CYC1, Cytochrome c1, heme protein, mitochondrial in Equus caballus

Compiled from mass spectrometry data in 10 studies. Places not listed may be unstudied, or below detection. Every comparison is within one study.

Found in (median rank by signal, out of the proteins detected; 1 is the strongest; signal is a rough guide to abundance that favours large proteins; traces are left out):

  left atrium; no. 84 of 3100 (3 studies, 47 to 180)
  left ventricle; no. 120 of 3600 (2 studies, 68 to 160)
  right atrium; no. 140 of 3900 (2 studies, 84 to 200)
  right ventricle; no. 170 of 4600 (1 study)
  sperm; no. 110 of 190 (2 studies, 98 to 120)
  yolk sac fluid; no. 410 of 660 (1 study)
  superficial digital flexor tendon; no. 1300 of 4600 (1 study)
  common digital extensor tendon; no. 1300 of 3800 (1 study)
  endometrium; no. 990 of 2000 (1 study)
  deep digital flexor tendon; no. 1400 of 3900 (1 study)
  myofibroblasts; no. 1300 of 3200 (1 study)
  articular cartilage; no. 1600 of 3000 (1 study)